== Saccharomyces cerevisiae CDC1, Cell division control protein 1 ==

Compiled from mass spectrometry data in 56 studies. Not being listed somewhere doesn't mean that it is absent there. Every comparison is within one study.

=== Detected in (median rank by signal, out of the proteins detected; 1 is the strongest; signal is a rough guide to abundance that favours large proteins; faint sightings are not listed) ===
- cultured cells — #1700 of 3700 (47 studies, middle half 1500 to 1900)

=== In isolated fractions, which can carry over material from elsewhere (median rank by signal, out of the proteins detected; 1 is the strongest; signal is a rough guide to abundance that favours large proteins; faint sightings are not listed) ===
- cultured cells, 24,000 g pellet — #470 of 3400 (1 study)
- cultured cells, carbonate-washed membranes — #480 of 2900 (1 study)
- cultured cells, 12,000 g pellet — #570 of 3600 (1 study)
- cultured cells, nucleus — #630 of 3400 (1 study)
- cultured cells, ER membranes, Rtn1 immunoisolation — #550 of 2300 (1 study)
- cultured cells, vacuolar membrane — #620 of 2600 (1 study)
- cultured cells, ER membranes, Elo3 immunoisolation — #590 of 2100 (1 study)
- cultured cells, 78,000 g pellet — #740 of 2800 (1 study)
- cultured cells, insoluble fraction — #890 of 3300 (1 study)

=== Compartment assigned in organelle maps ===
- endoplasmic reticulum — yeast cells
- Golgi apparatus — yeast cells

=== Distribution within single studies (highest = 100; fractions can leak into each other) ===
- fractions of cultured cells: carbonate-washed membranes 100, ER membranes, Rtn1 immunoisolation 56, crude membranes 44, whole 19
- fractions of cultured cells: 24,000 g pellet 100, 12,000 g pellet 88, 78,000 g pellet 42, 6,000 g pellet 40, down to 3,000 g pellet 25

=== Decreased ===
- clarified lysate of Saccharomyces cerevisiae BY4742 cells from log-phase culture; desiccated and rehydrated soluble fraction vs total lysate: 2.2-fold (n=3)
- haploid Saccharomyces cerevisiae cells grown in SCD medium; prior heat shock vs no heat shock, 1 h glucose starvation: 1.5-fold (n=4)

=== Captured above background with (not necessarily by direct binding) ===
- cobalt-affinity pull-downs from UV-irradiated Saccharomyces cerevisiae W303 cells; His-Hsc82 pull-down vs untagged strain pull-down: 2.7-fold (n=3)
- GFP-Trap pull-downs from baker's yeast cells; Pwp2-GFP pull-down vs GFP alone, both with b2-DHFR clogger induced: 2.3-fold (n=4)

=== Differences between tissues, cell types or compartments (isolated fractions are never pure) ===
- Saccharomyces cerevisiae cells expressing Elo3 bait grown in SCD complete medium; Elo3-isolated ER membranes vs whole cell lysate: 18-fold higher (n=3)
- Saccharomyces cerevisiae cells expressing Rtn1 bait grown in SCD complete medium; Rtn1-isolated ER membranes vs whole cell lysate: 17-fold higher (n=3)

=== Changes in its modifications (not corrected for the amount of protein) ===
- S12 phosphorylation (P40986): Saccharomyces cerevisiae BY4741 cells; starvation vs exponential growth: 2.8-fold lower (n=2)
- S7 phosphorylation (P40986): Saccharomyces cerevisiae cells grown in synthetic dextrose complete medium; rapamycin for 1 h vs untreated, in npr1 deletion cells: 1.9-fold lower (n=3)
- S7 phosphorylation (P40986): Saccharomyces cerevisiae wild-type cells grown in synthetic dextrose complete medium; nitrogen starvation vs exponential growth, wild type: 2.1-fold lower (n=6)
- S7 phosphorylation (P40986): Saccharomyces cerevisiae BY4741 cells; starvation vs exponential growth: 2.2-fold higher (n=2)
- S9 phosphorylation (P40986): Saccharomyces cerevisiae BY4741 cells; starvation vs exponential growth: 5-fold lower (n=2)